# Oryza sativa OJ1364E02.5 (phosphopyruvate hydratase)

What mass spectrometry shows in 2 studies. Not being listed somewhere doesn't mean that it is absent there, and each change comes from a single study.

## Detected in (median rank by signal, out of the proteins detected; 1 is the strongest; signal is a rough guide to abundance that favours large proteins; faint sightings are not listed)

- seed: rank 1000 of 6000 (1 study)
- cultured cells: rank 1100 of 1900 (1 study)

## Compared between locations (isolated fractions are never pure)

- seed vs leaf [Oryza sativa]: 2.2× higher (n=3)